**Acetyl-CoA hydrolase (CELE_ZK1320.9) in Caenorhabditis elegans [Q09657]**

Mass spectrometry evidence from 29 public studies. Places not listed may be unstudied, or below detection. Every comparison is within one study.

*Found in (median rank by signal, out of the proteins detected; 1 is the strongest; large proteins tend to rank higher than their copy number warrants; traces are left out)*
- young adult — rank 620 of 4900 (3 studies, 520 to 1500)
- whole animal — rank 700 of 4700 (4 studies, 330 to 880)
- whole body — rank 610 of 3300 (8 studies, middle half 480 to 880)
- whole organism — rank 720 of 4100 (6 studies, 300 to 1100)
- whole worm — rank 600 of 1400 (1 study)
- gonad — rank 850 of 2500 (1 study)
- adult worm — rank 830 of 2100 (1 study)
- dauer larva — rank 1100 of 3100 (1 study)
- larva — rank 1200 of 3300 (1 study)
- intestine — rank 1000 of 2100 (1 study)
- L4 larva — rank 1000 of 1700 (1 study)
- embryo — rank 1100 of 1900 (1 study)

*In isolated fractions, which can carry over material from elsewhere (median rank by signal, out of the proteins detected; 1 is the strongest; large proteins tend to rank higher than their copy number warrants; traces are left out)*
- whole-animal lysate, insoluble fraction — rank 150 of 2700 (1 study)
- whole-animal lysate, soluble fraction — rank 260 of 4000 (1 study)
- whole animal, insoluble fraction — rank 570 of 3900 (1 study)

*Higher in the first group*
- single whole adult Caenorhabditis elegans worms; adult day 5 vs adult day 1: 1.7-fold (n=11)
- whole adult C. elegans worms; daf-2(e1370) vs wild type, both at day 15 of adulthood: 2.2-fold (n=4)
- 1-day-old adult Caenorhabditis elegans sek-1 mutant worms; cisplatin (300 ug/ml, 6 h) vs untreated, in sek-1 mutants: 1.4-fold (n=4)

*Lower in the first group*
- insoluble protein aggregates from Caenorhabditis elegans; day 6 vs day 0, wild type: 1.9-fold (n=3)
- whole adult C. elegans worms; day 15 vs day 1 of adulthood, wild type: 2.1-fold (n=4)

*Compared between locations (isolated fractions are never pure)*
- Caenorhabditis elegans; gonad vs intestine: 2-fold lower (n=3)